rpl38 (Large ribosomal subunit protein eL38), Danio rerio

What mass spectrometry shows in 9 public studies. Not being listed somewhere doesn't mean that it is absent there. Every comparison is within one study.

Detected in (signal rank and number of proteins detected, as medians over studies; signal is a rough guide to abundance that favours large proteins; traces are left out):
• endothelial cells | #150 of 2000 (1 study)
• embryo | #270 of 1500 (1 study)
• liver | #510 of 5200 (1 study)
• larval trunk | #550 of 5700 (1 study)
• PAC2 cells | #580 of 6400 (1 study)
• larva | #480 of 1300 (1 study)
• atrium | #1300 of 5300 (1 study)
• ventricle | #1700 of 5000 (1 study)
• sperm | #1800 of 4700 (1 study)

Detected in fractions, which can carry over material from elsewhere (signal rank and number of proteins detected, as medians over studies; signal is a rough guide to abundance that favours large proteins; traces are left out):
• lens, cortex | #380 of 1600 (1 study)
• lens, nucleus | #420 of 1500 (1 study)